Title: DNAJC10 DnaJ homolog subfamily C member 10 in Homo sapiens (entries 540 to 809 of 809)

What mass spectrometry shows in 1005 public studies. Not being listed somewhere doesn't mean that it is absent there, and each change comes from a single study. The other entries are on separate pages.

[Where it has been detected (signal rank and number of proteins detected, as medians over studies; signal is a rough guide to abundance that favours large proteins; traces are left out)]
- PLB-985 cells	rank 3200 of 5900 (1 study)
- MV4-11 cells	rank 3500 of 7000 (4 studies, 3200 to 3700)
- colon	rank 2700 of 4400 (3 studies, 2400 to 2900)
- A375 cells	rank 3300 of 6200 (10 studies, middle half 2500 to 3600)
- mature monocyte-derived dendritic cells (Homo sapiens with human herpesvirus 2)	rank 2600 of 3800 (1 study)
- HFF cells infected with parasites (Toxoplasma gondii with Homo sapiens)	rank 2600 of 4000 (1 study)
- NCI-H292 cells	rank 3200 of 6000 (1 study)
- mature monocyte-derived dendritic cells	rank 2600 of 3800 (1 study)
- liver	rank 3000 of 5200 (8 studies, middle half 1900 to 3500)
- CD4+ T cells	rank 3700 of 7700 (2 studies, 2800 to 4600)
- IGROV1 cells	rank 3000 of 5200 (1 study)
- urothelial tumoroids	rank 2600 of 3800 (1 study)
- anterior lens capsule	rank 3100 of 5500 (1 study)
- MAST109 cells	rank 3900 of 8700 (1 study)
- JeKo-1 cells	rank 3100 of 5500 (1 study)
- BE(2)-C cells	rank 3600 of 7400 (1 study)
- pluripotent stem cell-derived neurons	rank 2700 of 4100 (1 study)
- high-grade glioma	rank 2900 of 4600 (1 study)
- MFM223 and MDA-MB-231 cells	rank 3500 of 6900 (1 study)
- SET-2 cells	rank 3300 of 5900 (1 study)
- CD8+ CAR-T cells	rank 3400 of 6400 (1 study)
- trophectoderm-like cells	rank 4000 of 8600 (1 study)
- hepatocytes	rank 3100 of 5200 (2 studies, 2900 to 3300)
- skin organoid epidermis	rank 3600 of 7100 (1 study)
- Merkel cell carcinoma xenograft tumor (Homo sapiens with Mus musculus)	rank 4500 of 11000 (1 study)
- HL-60 cells	rank 3300 of 5700 (3 studies, 1700 to 3700)
- stem cell-derived islets	rank 3000 of 4700 (1 study)
- pancreatic stellate cells	rank 2800 of 4200 (1 study)
- dentate gyrus	rank 3100 of 4900 (1 study)
- colon mucosa	rank 3000 of 4600 (2 studies)
- heart	rank 2900 of 4400 (1 study)
- sperm	rank 3100 of 5000 (3 studies, 2500 to 3400)
- MM6 cells	rank 3400 of 5900 (1 study)
- HCT116 cells	rank 3500 of 6100 (22 studies, middle half 3100 to 4000)
- heart left ventricle	rank 3700 of 6800 (2 studies, 3100 to 4200)
- THP-1 cells (Homo sapiens with Semliki Forest virus)	rank 3100 of 4900 (1 study)
- Burkitt lymphoma tumor	rank 3100 of 4900 (1 study)
- left ventricle	rank 3500 of 6200 (3 studies, 3100 to 3900)
- myocardium	rank 3500 of 6000 (1 study)
- Huh7 xenograft tumor (Homo sapiens with Mus musculus)	rank 3000 of 4400 (1 study)
- temporal cortex	rank 3300 of 5300 (1 study)
- H460 cells	rank 3100 of 4800 (2 studies, 2000 to 4200)
- colon cancer cells	rank 3500 of 6100 (1 study)
- oral squamous cell carcinoma	rank 3100 of 4600 (1 study)
- EOL-1 cells	rank 3500 of 5900 (1 study)
- OCI-Ly1 cells	rank 4100 of 7900 (1 study)
- mobilized peripheral blood CD34+ cells	rank 4200 of 8300 (1 study)
- kidney tubules	rank 3300 of 5000 (1 study)
- LNCaP AI cells	rank 3800 of 6700 (1 study)
- SK-N-BE(2) cells (Homo sapiens with Human alphaherpesvirus 3)	rank 3500 of 5600 (1 study)
- liver metastasis	rank 3900 of 7000 (1 study)
- liver spheroids	rank 3600 of 5900 (1 study)
- OV81.2 cells	rank 4000 of 7200 (1 study)
- VCaP cells	rank 4000 of 7100 (1 study)
- left atrium	rank 3500 of 5300 (1 study)
- kidney tubulointerstitium	rank 4000 of 6800 (1 study)
- MDA-MB-231-LM2 cells	rank 3600 of 5600 (1 study)
- mammary xenograft tumor (Homo sapiens with Mus musculus)	rank 4500 of 8300 (1 study)
- hippocampal graft (Homo sapiens with Mus musculus)	rank 4300 of 7600 (1 study)
- adrenal gland	rank 4100 of 6900 (2 studies, 3900 to 4400)
- soleus muscle	rank 3800 of 5800 (1 study)
- jejunal mucosa	rank 4100 of 6400 (1 study)
- ME-1 cells	rank 3900 of 5800 (1 study)
- prefrontal cortex	rank 5100 of 8500 (1 study)
- EBC-1 cells	rank 4800 of 7100 (1 study)

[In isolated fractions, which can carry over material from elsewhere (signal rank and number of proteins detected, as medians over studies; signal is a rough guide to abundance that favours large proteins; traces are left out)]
- HEK293T cells, REEP5-positive ER membrane vesicles	rank 140 of 3700 (1 study)
- metastatic melanoma tissue, extracellular vesicles	rank 280 of 6000 (1 study)
- retinal pigment epithelium, mitochondria-enriched fraction	rank 340 of 4100 (1 study)
- HepG2 cells, mitochondria	rank 230 of 1700 (1 study)
- HEK293T cells, SEC61b-positive ER membrane vesicles	rank 270 of 1700 (1 study)
- HEK293T cells, microsomes	rank 650 of 6400 (1 study)
- glioblastoma cells, mitochondria-associated membranes	rank 840 of 7500 (1 study)
- engineered vascular tissue, soluble extract	rank 1100 of 8100 (1 study)
- PC-3 cells, membranes	rank 820 of 4600 (1 study)
- engineered vascular tissue, ECM-enriched extract (guanidine)	rank 1100 of 7800 (1 study)
- A549 cells, early endosomes (Homo sapiens with Influenza A virus)	rank 1100 of 7400 (1 study)
- myoblasts, membranes	rank 690 of 3000 (1 study)
- U2OS cells, mitochondria	rank 580 of 2100 (1 study)
- K562 cells, mitochondria soluble fraction	rank 600 of 2200 (1 study)
- fibroblasts, organelles	rank 1100 of 6700 (1 study)
- A549 cells, late endosomes (Homo sapiens with Influenza A virus)	rank 1100 of 7200 (1 study)
- fibroblasts, organelles (Homo sapiens with Murine respirovirus)	rank 1100 of 6700 (1 study)
- SU-DHL-5 cells, chromatin	rank 830 of 3400 (1 study)
- K562 cells, mitochondria	rank 820 of 3100 (1 study)
- ASC52telo cells, extracellular vesicles	rank 1000 of 3700 (1 study)
- HEK293 cells, mitochondria	rank 1500 of 7000 (2 studies, 1400 to 1600)
- fibroblasts, nucleus	rank 1500 of 6600 (1 study)
- fibroblasts, nucleus (Homo sapiens with Murine respirovirus)	rank 1500 of 6600 (1 study)
- HBEC34-KT cells, culture medium	rank 1300 of 5000 (1 study)
- foreskin fibroblasts, cytoplasm	rank 1500 of 5900 (1 study)
- cerebral cortex, microvessels	rank 1700 of 6100 (1 study)
- Huh7 cells, cytoplasm	rank 1700 of 5700 (1 study)

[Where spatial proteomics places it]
- endoplasmic reticulum	U2OS cells, Flp-In 293 cells, MRC-5 cells, fibroblasts, HFFF2 cells, liver, HEK293 cells, SGBS adipocytes, THP-1 cells, iNeurons, CFBE41o- cells, A549 cells

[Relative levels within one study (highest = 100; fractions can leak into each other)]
- biliary tract cancer cell lines 100, thyroid cancer cells 99, pleura cancer cell lines 88, endometrium cancer cell lines 77, down to haematopoietic and lymphoid cancer cell lines 31
- HCC1143 cells 100, BT-20 cells 67, HCC38 cells 66, SUM149PT cells 52, down to MCF7 cells 37
- SUM185PE cells 100, MDA-MB-453 cells 63, MDA-MB-468 cells 45, MDA-MB-231 cells 43, down to HCC1937 cells 30
- hepatic stellate cells 100, Kupffer cells 55, liver sinusoidal endothelial cells 50, hepatocytes 15
- U-937 cells 100, HL-60 cells 97, SKM-1 cells 56, Kasumi-1 cells 55, down to ME-1 cells 18
- SK-MEL-3 cells 100, SH-4 cells 81, RPMI-7951 cells 80, SK-MEL-1 cells 79, down to A375 cells 32
- MN-60 cells 100, HAL-01 cells 82, Kasumi-2 cells 77, SEM cells 72, down to COG-LL-394h cells 41
- TT cells 100, SU.86.86 cells 85, COR-L24 cells 43, KYSE-270 cells 28
- foreskin fibroblasts 100, embryonic stem cells 49, 2102Ep cells 37
- SK-N-AS cells 100, HEK293T cells 56, Jurkat cells 50, CAL-33 cells 38
- stromal vascular fraction 100, white adipose tissue 47, adipocytes 25
- U2OS cells 100, RPE1 cells 77, HEK293T cells 65, HCT116 cells 33
- PLC/PRF/5 cells 100, HepG2 cells 78, SNU-182 cells 72, SNU-387 cells 61, down to HuH-1 cells 22
- SW1990 cells 100, PANC-1 cells 87, HPAC cells 85, Panc 10.05 cells 76, down to MIA PaCa-2 cells 30
- PLC/PRF/5 cells 100, HepG2 cells 78, SNU-182 cells 72, Hep3B cells 61, down to HuH-1 cells 22
- astrocytes 100, GIN28 cells 64, GIN31 cells 63, GIN8 cells 49
- MCF10A cells 100, BT-549 cells 49, MDA-MB-231 cells 30
- fractions of HEK293T cells: REEP5-positive ER membrane vesicles 100, microsomes 16, whole 7
- fractions of HEK293T cells: SEC61b-positive ER membrane vesicles 100, microsomes 20, whole 7
- fractions of MDA-MB-231 cells: motile vesicles 100, large extracellular vesicles 61, blebbisomes 42, small extracellular vesicles 5

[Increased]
- 6 Gy irradiation (48 h) vs untreated, in PBRM1 knockout cells — human 1BR3-hTERT immortalized fibroblasts — 1.6-fold (n=2)
- 22Rv1 prostate cancer cells vs benign RWPE-1 cells, both in MEM — human 22Rv1 prostate cancer cells vs human RWPE-1 benign prostate epithelial cells — 1.8-fold (n=3)
- thalidomide-degrader-resistant vs parental — human A1847 ovarian cancer cells — 2-fold (n=4)
- PRDX6 knockdown vs control siRNA — human A549 lung carcinoma cells — 1.7-fold (n=3)
- osteogenic induction for 14 days vs growth medium (day 0), mock control cells — human ASC/TERT1 adipose-derived mesenchymal stem cells carrying an empty vector — 1.9-fold (n=3)
- osteogenic induction for 14 days vs growth medium (day 0), control shRNA cells — human ASC/TERT1 adipose-derived mesenchymal stem cells carrying a control shRNA vector — 1.6-fold (n=3)
- triple-negative breast tumor vs matched adjacent non-tumor tissue — surgically resected breast tissue from patients with triple-negative breast cancer — 1.8-fold (n=9)
- colon tumour vs non-tumour mucosa — extracellular vesicles isolated from the interstitium of human colon tissue — 2.8-fold (n=10)
- primary colorectal cancer tumour vs normal colon tissue — formalin-fixed paraffin-embedded tissue from colorectal cancer patients — 2-fold (n=16)
- inflamed Crohn's disease vs non-IBD control — colon mucosa from surgical resections of humans — 1.6-fold (n=8)
- 1% O2 vs 20% O2 for 7 days — primary human coronary artery endothelial cells cultured for 7 days — 1.5-fold (n=5)
- Torin plus ATR inhibitor vs Torin alone — cultured human cells (FamC set) — 1.3-fold (n=4)
- FBL knockdown vs scrambled control, 48 h — cultured human cells — 1.4-fold (n=3)
- FBL knockdown vs scrambled control, 96 h — cultured human cells — 1.4-fold (n=3)
- 30 days of differentiation vs undifferentiated stem cells — human neocortex-derived neuroepithelial stem cell cultures — 1.8-fold (n=3)
- 60 days of differentiation vs undifferentiated stem cells — human neocortex-derived neuroepithelial stem cell cultures — 2-fold (n=3)
- 90 days of differentiation vs undifferentiated stem cells — human neocortex-derived neuroepithelial stem cell cultures — 1.6-fold (n=3)
- TM9SF2 knockdown vs non-targeting shRNA control — human H460 lung cancer cells — 1.6-fold (n=3)
- E326K GCase overexpression vs empty vector — human Flp-In T-REx HEK293 cells inducibly expressing V5-FLAG-tagged GCase or empty vector — 1.3-fold (n=2)
- ATP5F1B knockout vs wild type — human HEK293 cells — 1.5-fold (n=3)
- ionizing radiation-induced senescence vs proliferating cells — human hTERT RPE-1 retinal pigment epithelial cells — 1.5-fold (n=4)
- poliovirus (3 h) vs mock — polysomes isolated from human Huh7 cells — 8-fold (n=3)
- poliovirus (4 h) vs mock — polysomes isolated from human Huh7 cells — 14-fold (n=3)
- serum starvation (0.01% FBS, 1 day) vs complete medium — proliferative early-passage human IMR90 lung fibroblasts — 1.6-fold (n=3)
- ATG12 knockout vs wild type — day-12 induced neurons derived from human H9 embryonic stem cells — 1.3-fold (n=3)
- ATG12 knockout vs wild type — human H9 embryonic stem cell-derived induced neurons at day 20 of differentiation — 1.4-fold (n=4)
- JC polyomavirus infection (day 28) vs mock infection — small extracellular vesicles from the supernatant of human iPSC-derived astrocytes — 1.6-fold (n=4)
- day 60 vs day 5 of maturation, cTnC D65A mutant — human iPSC-derived cardiomyocytes — 1.8-fold (n=3)
- day 4 of differentiation vs day 0 iPSCs — human Ff-I01 iPSCs differentiated into hepatocyte-like cells in 2D culture — 1.8-fold (n=2)
- day 7 of differentiation vs day 0 iPSCs — human Ff-I01 iPSCs differentiated into hepatocyte-like cells in 2D culture — 2.1-fold (n=3)
- day 9 of differentiation vs day 0 iPSCs — human Ff-I01 iPSCs differentiated into hepatocyte-like cells in 2D culture — 1.8-fold (n=3)
- day 11 of differentiation vs day 0 iPSCs — human Ff-I01 iPSCs differentiated into hepatocyte-like cells in 2D culture — 1.6-fold (n=3); this study has 3 more such comparisons
- hypoxia (1% O2, 48 h) then 5-day normoxic recovery vs normoxia at day 25 — iPSC-derived kidney organoids at day 25 of differentiation — 1.9-fold (n=4)
- hepatocellular carcinoma tumor vs adjacent non-tumor tissue — liver tissue from patients with hepatocellular carcinoma — 2.4-fold (n=124)
- MALAT1 knockdown vs negative control — human LM3 hepatocellular carcinoma cells — 1.7-fold (n=3)
- 10 nM R1881 vs ethanol vehicle — human LNCaP cells grown in charcoal-stripped serum medium — 2.2-fold (n=3)
- compound T (48 h) vs DMSO — human LNCaP cells — 1.6-fold (n=3)
- CL1-5 cell line vs CL1-0 cell line — membrane proteins from human lung adenocarcinoma cell lines — 2.6-fold (n=3)
- TGF-β1 (10 days) vs untreated — human MCF10A cells — 2.1-fold (n=2)
- STARD7 shRNA knockdown vs control shRNA — human MCF7 breast cancer cells — 1.7-fold (n=3)
- palbociclib (7 days) vs DMSO, in serum-containing medium — human MDA-MB-231 breast cancer cells — 1.8-fold (n=2)
- palbociclib (7 days) vs DMSO, serum-free medium for the last 24 h — human MDA-MB-231 breast cancer cells — 1.6-fold (n=3)
- E14 (1 µM, 18 h) vs DMSO — human MM.1S multiple myeloma cells — 1.5-fold (n=4)
- CAF-induced MDSC vs immature dendritic cells — monocyte-derived myeloid cells from healthy human blood donors — 1.8-fold (n=3)
- JWJ-01-306 (5 days) vs DMSO — human pancreatic ductal adenocarcinoma cells — 1.6-fold (n=3)
- day 59 duct-like organoids vs day 13 pancreatic progenitors — pancreatic cells differentiated in vitro from human embryonic stem cell line HUES8 — 1.4-fold (n=3)
- PC3 prostate cancer cells vs benign RWPE-1 cells, both in MEM — human PC3 prostate cancer cells vs human RWPE-1 benign prostate epithelial cells — 2.6-fold (n=3)
- compound T (48 h) vs DMSO — human PC3 cells — 1.8-fold (n=3)
- signet ring carcinoma cells vs non-cancerous epithelial cells — laser-microdissected cells from formalin-fixed prostate tissue of a patient with signet ring cell carcinoma — 1.8-fold (n=3)
- ZNF217 knockout vs wild type — human RC-K8 lymphoma cell clones — 1.5-fold (n=4)
- day 8 vs day 0 of neuronal induction, 2D culture — human ReNcell neural stem cells differentiated into neurons — 1.6-fold (n=2)
- day 18 vs day 0 of neuronal induction, 2D culture — human ReNcell neural stem cells differentiated into neurons — 1.5-fold (n=2)
- day 3 vs day 0 of neuronal induction, 3D culture — human ReNcell neural stem cells differentiated into neurons — 1.3-fold (n=2)
- day 8 vs day 0 of neuronal induction, 3D culture — human ReNcell neural stem cells differentiated into neurons — 1.7-fold (n=2)
- day 18 vs day 0 of neuronal induction, 3D culture — human ReNcell neural stem cells differentiated into neurons — 1.8-fold (n=2)
- palbociclib 6 days vs 2 days — human RPE1 cells arrested in G1 with palbociclib — 1.3-fold (n=3)
- retinoic acid in 10% FBS for 6 days vs undifferentiated — human SH-SY5Y neuroblastoma cells — 2.4-fold (n=3)
- retinoic acid then retinoic acid plus TPA in 10% FBS for 6 days vs undifferentiated — human SH-SY5Y neuroblastoma cells — 3.2-fold (n=3)
- retinoic acid in 3% FBS for 6 days vs undifferentiated — human SH-SY5Y neuroblastoma cells — 1.8-fold (n=3)
- retinoic acid then retinoic acid plus TPA in 3% FBS for 6 days vs undifferentiated — human SH-SY5Y neuroblastoma cells — 2.5-fold (n=3)
- FB23-2 (8 µM, 24 h) vs DMSO — patient-derived SU-DIPGXIII diffuse midline glioma cells — 3.1-fold (n=3)
- MVA infection (12 h) vs mock-infected (12 h) — PMA-differentiated human THP-1 macrophages — 1.4-fold (n=2)
- MVA infection with cytosine arabinoside (12 h) vs mock-infected (12 h) — PMA-differentiated human THP-1 macrophages — 1.4-fold (n=2)
- PMA-differentiated M0 macrophages vs undifferentiated THP-1 monocytes — PMA-differentiated human THP-1 macrophages vs human THP-1 cells — 1.8-fold (n=3)
- 1 nM R1881 for 28 h vs DMSO — human VCaP prostate cancer cells after 2 days in hormone-deprived medium — 2.2-fold (n=3)
- etoposide-resistant WERI-ETOR vs parental WERI-RB1 — human WERI-RB1 retinoblastoma cells — 1.5-fold (n=5)

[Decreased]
- EBV infection (2 days) vs uninfected — primary B cells isolated from human peripheral blood and cultured — 1.4-fold (n=3)
- EBV infection (4 days) vs uninfected — primary B cells isolated from human peripheral blood and cultured — 2.1-fold (n=3)
- EBV infection (7 days) vs uninfected — primary B cells isolated from human peripheral blood and cultured — 2-fold (n=3)
- EBV infection (14 days) vs uninfected — primary B cells isolated from human peripheral blood and cultured — 1.7-fold (n=3)
- BT-549 triple-negative breast cancer cells vs non-tumorigenic MCF-10A cells — human BT-549 breast cancer cells vs human MCF-10A breast epithelial cells — 2-fold (n=9)
- ERRα shRNA knockdown vs control shRNA — human Caki-1 clear cell renal carcinoma cells — 1.6-fold (n=3)
- day 43 vs day 0 of differentiation — human cerebral organoids derived from stem cells — 1.4-fold (n=4)
- day 70 vs day 0 of differentiation — human cerebral organoids derived from stem cells — 1.7-fold (n=4)
- day 120 vs day 0 of differentiation — human cerebral organoids derived from stem cells — 1.8-fold (n=4)
- cortical organoids (IDMA medium) vs undifferentiated iPSCs — 10-week cortical organoids differentiated from human induced pluripotent stem cells vs human induced pluripotent stem cells (UCLiOO017-A-1 line) — 3.3-fold (n=3)
- cortical organoids (BrainPhys medium) vs undifferentiated iPSCs — 10-week cortical organoids differentiated from human induced pluripotent stem cells vs human induced pluripotent stem cells (UCLiOO017-A-1 line) — 1.8-fold (n=3)
- DAP5 shRNA knockdown vs non-targeting shRNA — human H9 embryonic stem cells grown on Matrigel after passage on mouse feeder fibroblasts — 1.5-fold (n=4)
- hydrocortisone (2.75 µM, 48 h) vs vehicle — human H1944 lung adenocarcinoma cells grown after hormone deprivation — 2-fold (n=3)
- BRG1 knockout after 8 months vs early time point — human HCT116 colorectal cancer cells — 1.5-fold (n=2)
- CSC-enriched spheroids in serum-free 3D culture vs adherent parental cells in serum-containing medium — human HCT116 colorectal cancer cells — 2-fold (n=3)
- 9 days of differentiation vs undifferentiated iPSCs — human iPSC-derived NGN2-induced glial-free excitatory neurons (igNeurons) differentiated from iPSCs — 1.5-fold (n=3)
- day 40 neurons vs undifferentiated iPSCs — human iPSC-derived NGN2-induced glial-free excitatory neurons (igNeurons) differentiated from iPSCs — 1.7-fold (n=3)
- day 28 of neuronal differentiation vs undifferentiated iPSCs — human KOLF2.1J iPSCs differentiated into neurons in culture — 1.7-fold (n=5)
- apical-out suspension culture vs Matrigel culture, both in differentiation medium for 6 days — human jejunal enteroids derived from adult stem cells — 2.5-fold (n=4)
- erdafitinib-resistant vs parental — human JMSU1 bladder cancer cells — 1.7-fold (n=3)
- chronic BRAF-inhibitor resistant vs parental, both DMSO-treated — human K029A melanoma cells — 1.7-fold (n=3)
- hepatocellular carcinoma vs intrahepatic cholangiocarcinoma on normal liver — fresh-frozen tumour tissue from patients with liver or bile duct cancers — 2-fold (n=6)
- MDA-MB-231 triple-negative breast cancer cells vs non-tumorigenic MCF-10A cells — human MDA-MB-231 breast cancer cells vs human MCF-10A breast epithelial cells — 3.2-fold (n=9)
- CPYPP (10 µM, 24 h) vs untreated — human MDA-MB-435 cells — 1.8-fold (n=2)
- IGF1 supplementation vs none, day 5 of differentiation — primary human myotubes differentiated in culture from skeletal muscle myoblasts in serum-free medium — 1.5-fold (n=4)
- IGF1 supplementation vs none, day 7 of differentiation — primary human myotubes differentiated in culture from skeletal muscle myoblasts in serum-free medium — 1.5-fold (n=4)
- day 10 vs day 1 of differentiation, without IGF1 — primary human myotubes differentiated in culture from skeletal muscle myoblasts in serum-free medium — 1.9-fold (n=4)
- day 10 vs day 1 of differentiation, with IGF1 — primary human myotubes differentiated in culture from skeletal muscle myoblasts in serum-free medium — 2.4-fold (n=4)
- MZ1-resistant vs parental — human SUM159 breast cancer cells — 1.9-fold (n=4)
- reconditioning with whole blood vs decellularized — tissue-engineered human veins — 1.7-fold (n=15)

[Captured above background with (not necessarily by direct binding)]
- NCAP-GFP-His pull-down vs GFP-His alone, both untreated — anti-His pull-downs from human A549 lung carcinoma cells transfected with GFP-His-tagged constructs — 2.4-fold (n=3)
- calnexin-HA pull-down vs untagged-cell pull-down, mock-infected — anti-HA pull-downs of ER-enriched post-mitochondrial fractions from human A549 cells — 5.3-fold (n=6)
- TMEM192-HA Lyso-IP of wild type cells vs cells without HA tag — anti-HA Lyso-IP from human ARPE19 cells — 2.4-fold (n=4)
- StcE E447D pull-down vs unenriched lysate — StcE E447D mucin pull-downs from human Capan-2 pancreatic cancer cell lysate vs human Capan-2 pancreatic cancer cell lysate — 14-fold (n=3)
- RP11-433J24.5 microprotein pull-down vs FLAG control — anti-FLAG pull-downs from human cells expressing FLAG-tagged constructs — quantified only in RP11-433J24.5 bait (n=3)
- RHBDL4 Dap trap vs catalytically dead Ala RHBDL4 — RHBDL4 substrate-trap pull-downs from human cells — quantified only in Dap trap (n=3)
- modified AMANZI A RNA pull-down vs sense control RNA pull-down — RNA pull-downs from nuclear extract of human cultured cells — 2.7-fold (n=3)
- unmodified AMANZI A RNA pull-down vs sense control RNA pull-down — RNA pull-downs from nuclear extract of human cultured cells — 2.5-fold (n=3)
- AMANZI G RNA pull-down vs sense control RNA pull-down — RNA pull-downs from nuclear extract of human cultured cells — 2.4-fold (n=3)
- PRSS35-BirA-HA induced with doxycycline vs uninduced vehicle control — streptavidin pull-downs from human primary fibroblasts expressing PRSS35-BirA-HA — quantified only in Dox PRSS35-BirA (n=3)
- BirA*-GR pull-down vs BirA* alone, both with dexamethasone — BioID streptavidin pull-downs of BirA*-GR from human Flp-In T-REx 293 cells vs streptavidin pull-downs of BirA* control from human Flp-In T-REx 293 cells — 4.8-fold (n=2)
- GFP-METTL9 pull-down vs GFP alone — GFP-Trap pull-downs from human HEK-293 T-REx Flp-In cells — 10-fold (n=3)
- wild-type iRhom2-3xHA pull-down vs GFP control — anti-HA immunoprecipitates from human HEK293 cells stably expressing GFP or HA-tagged mouse iRhom2 — 2.8-fold (n=3)
- wild-type HA-N-MYC pull-down vs control pull-down — anti-HA pull-downs from human HEK293 cells — 3-fold (n=2)
- P44L HA-N-MYC pull-down vs control pull-down — anti-HA pull-downs from human HEK293 cells — 2.4-fold (n=2)
- wild-type GCase pull-down vs empty vector control — anti-FLAG pull-downs from human Flp-In T-REx HEK293 cells inducibly expressing V5-FLAG-tagged GCase or empty vector — 4.6-fold (n=2)
- E326K GCase pull-down vs empty vector control — anti-FLAG pull-downs from human Flp-In T-REx HEK293 cells inducibly expressing V5-FLAG-tagged GCase or empty vector — 5-fold (n=2)
- L444P GCase pull-down vs empty vector control — anti-FLAG pull-downs from human Flp-In T-REx HEK293 cells inducibly expressing V5-FLAG-tagged GCase or empty vector — 4-fold (n=2)
- FLAG-SCRIB pull-down vs control pull-down — anti-FLAG pull-downs from human HEK293T cells — 12-fold (n=9)
- N-terminal BirA-PAX3-FOXO1 proximity labelling vs BirA alone — streptavidin pull-downs of biotinylated proteins from human HEK293T cells — quantified only in N-BirA PAX3-FOXO1 (n=4)
- C-terminal BirA-PAX3-FOXO1 proximity labelling vs BirA alone — streptavidin pull-downs of biotinylated proteins from human HEK293T cells — quantified only in C-BirA PAX3-FOXO1 (n=4)
- GFP-TRIB3 N-terminal deletion pull-down vs GFP alone — anti-GFP pull-downs from human HEK293T cells transiently expressing GFP-fusion proteins — 6.1-fold (n=3)
- ALFA-calnexin pull-down vs empty vector pull-down — anti-ALFA pull-downs from human HEK293T CNX knockout cells — quantified only in ALFA-CNX (n=3)
- wild-type NOD2 pull-down vs RFP control — anti-FLAG pull-downs from human HEK293T cells expressing FLAG-tagged constructs — quantified only in WT NOD2 (n=3)
- NOD2 p.E54K pull-down vs RFP control — anti-FLAG pull-downs from human HEK293T cells expressing FLAG-tagged constructs — quantified only in NOD2 E54K (n=3)
- GPER1-APEX2 proximity labelling vs APEX2-NES control — streptavidin pull-downs of biotinylated proteins from human HEK293T cells transiently expressing APEX2 fusion proteins — 4.4-fold (n=3)
- GPER1-APEX2 with estradiol vs APEX2-NES control — streptavidin pull-downs of biotinylated proteins from human HEK293T cells transiently expressing APEX2 fusion proteins — 4.5-fold (n=3)
- ALMS1-sfGFP pull-down vs untagged control pull-down — anti-GFP pull-downs from human HEK293T cells — 2.2-fold (n=7)
- Vn-IRGQ-Vc-GABARAPL2 pull-down vs VnVc control pull-down, both under EBSS starvation with bafilomycin A1 for the bait only — anti-GFP pull-downs from human HEK293T cells expressing Vn-IRGQ and Vc-GABARAPL2 vs anti-GFP pull-downs from human HEK293T cells expressing VnVc-ORF control — 8.4-fold (n=3, technical repeats)
- PRICKLE2 miniTurboID vs miniTurboID alone — streptavidin pull-downs of biotinylated proteins from human HEK293 T-REx cells expressing miniTurboID-V5 — 3.3-fold (n=5)
- FLAG-EGFR pull-down vs empty vector — anti-FLAG pull-downs from human HKE3 colorectal cells (low mutant KRAS G13D) — 3.2-fold (n=5)
- GFP-WDFY2 pull-down vs GFP alone — GFP-Trap pull-downs from human hTERT-RPE1 cells stably expressing GFP-WDFY2 vs GFP-Trap pull-downs from human hTERT-RPE1 cells stably expressing GFP — 2.3-fold (n=3)
- cZNF292 circRNA probe pull-down vs control probe pull-down — 2'O-Me RNA antisense affinity purifications from human umbilical vein endothelial cells (HUVEC) lysates — 7.9-fold (n=8)
- MMH2-Biotin probe pull-down vs DMSO — streptavidin pull-downs from K562 cell lysate — quantified only in MMH2-Biotin (n=4)
- LOX-BioID pull-down vs control pull-down — streptavidin pull-downs from human MDA-MB-468 cells — 600-fold (n=3)
- STAT1-TurboID vs TurboID-GFP, no IFN-α2 — streptavidin pull-downs of biotinylated proteins from human MRC-5/hTERT lung fibroblasts expressing TurboID fusions — 3.2-fold (n=3)
- Flag-VHL pull-down vs control pull-down — anti-FLAG pull-downs from human RCC4 cells — 2.2-fold (n=3)
- vIRF1 AAA mutant pull-down vs GFP pull-down — anti-Strep pull-downs from KSHV-infected human TREx-BCBL1-RTA cells expressing strep-tagged proteins — quantified only in vIRF1 AAA (n=2)
- NS4A BioID vs negative control — BioID proximity-labelled proteins from human T-REx HEK293 cells — 5.8-fold (n=4)
- GFP-PARP2 pull-down vs GFP alone, both UV-C irradiated — anti-GFP pull-downs from human U2OS (FRT) cells expressing GFP-tagged proteins — 3.5-fold (n=4)
- endocytosed biotinylated capture vs control capture, normoxia — streptavidin pull-downs from human U87MG glioma cells — 3.2-fold (n=3)

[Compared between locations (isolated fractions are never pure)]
- embryonal carcinoma cells vs foreskin fibroblasts — Homo sapiens — 2.5-fold lower (n=3)
- primary adipocytes vs stromal vascular fraction — Homo sapiens — 3.8-fold lower (n=7)
- density fraction 7 (mitochondria-enriched EVs) vs fraction 4 (endo-lysosomal-enriched EVs) — extracellular vesicles isolated by density gradient from postmortem brain tissue of individuals with Alzheimer's disease — 2-fold higher (n=8)
- isolated cerebral vessels vs bulk cortical tissue — cortical brain tissue of healthy adult humans — 6.4-fold higher (n=4)
- cultured fibroblasts vs cultured keratinocytes — Homo sapiens — 2.8-fold lower (n=5)
- embryonic stem cells vs foreskin fibroblasts — Homo sapiens — 2-fold lower (n=3)
- plasma membrane vs crude membrane in HBMEC/ciB cells — Homo sapiens HBMEC/ciB cells — 1.7-fold lower (n=3)
- plasma membrane vs crude membrane in hCMEC/D3 cells — Homo sapiens hCMEC/D3 cells — 1.5-fold lower (n=3)
- immortalized HCMEC/D3 cells vs primary HBMVEC — Homo sapiens — 2.3-fold lower (n=3)
- HCT116 vs HCT15 cells, both with BSA vehicle — Homo sapiens — 1.7-fold lower (n=6)
- microsomes vs cell lysate — human HEK293T cells expressing cleavable epitope-tagged REEP5 — 2.2-fold higher (n=3)
- microsomes vs cell lysate — human HEK293T cells expressing cleavable epitope-tagged SEC61b — 2.4-fold higher (n=3)
- hepatic stellate cells vs hepatocytes — Homo sapiens — 7.3-fold higher (n=3)
- HepG2 cells vs PH5CH hepatocytes — Homo sapiens — 1.8-fold higher (n=3)
- KURAMOCHI vs NIHOVCAR3 cells — Homo sapiens — 1.6-fold higher (n=6)
- liver sinusoidal endothelial cells vs hepatocytes — Homo sapiens — 3.4-fold higher (n=3)
- MoVes vs small EVs — extracellular vesicles from human MDA-MB-231 breast cancer cells — 21-fold higher (n=3)
- stroma vs tumor epithelium — Homo sapiens — 3.4-fold lower (n=15)
- RKO cells vs iPSCs — Homo sapiens — 1.5-fold lower (n=3)
- whole adipose tissue vs stromal vascular fraction — Homo sapiens — 1.7-fold lower (n=7)